Newly synthesized proteins in Arabidopsis thaliana seedlings under salt stress compared with unstressed seedlings, both labelled with AHA

Arabidopsis seedlings in liquid medium were labelled with L-azidohomoalanine (AHA), a methionine analogue built into proteins made during the labelling window, with or without added sodium chloride. Labelled proteins were joined to biotin by click chemistry and captured on streptavidin beads. Differences between the two groups reflect how much of each protein was made during the stress, not its total level in the plant.

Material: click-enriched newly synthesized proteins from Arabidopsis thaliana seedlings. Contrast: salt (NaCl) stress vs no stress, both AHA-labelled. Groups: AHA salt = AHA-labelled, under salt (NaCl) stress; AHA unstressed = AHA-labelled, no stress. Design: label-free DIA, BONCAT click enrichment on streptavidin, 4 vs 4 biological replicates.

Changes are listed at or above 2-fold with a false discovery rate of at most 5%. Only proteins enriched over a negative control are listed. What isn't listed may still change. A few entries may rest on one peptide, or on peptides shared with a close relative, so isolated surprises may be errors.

Of 3578 proteins compared, 3 were higher and 3 lower in “AHA salt” than in “AHA unstressed”.

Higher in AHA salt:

| gene | accession | protein | fold change | consistent replicates |
| --- | --- | --- | --- | --- |
| At1g22930 | AT1G22930 | T-complex protein 11 | 2.5-fold | 4/4 |
| NSP5 | Q93XW5 | Thiohydroximate-O-sulfate sulfur/sulfate-lyase (nitrile-forming) NSP5 | 2.4-fold | 4/4 |
| At2g39980 | AT2G39980 | HXXXD-type acyl-transferase family protein | 2.4-fold | 4/4 |

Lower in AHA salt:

| gene or accession | protein id | protein name | fold change | consistent replicates |
| --- | --- | --- | --- | --- |
| AT4G28000 | AT4G28000 | P-loop containing nucleoside triphosphate hydrolases superfamily protein | 5.5-fold | 3/3 |
| At5g14120 | AT5G14120 | Major facilitator superfamily protein | 2.9-fold | 4/4 |
| POX1 | P92983 | Proline dehydrogenase 1, mitochondrial | 2.7-fold | 4/4 |

Proline dehydrogenase POX1 is made less under salt. This fits the known repression of proline breakdown during osmotic stress, which lets proline accumulate. Very few proteins pass the significance test, so each individual change deserves caution.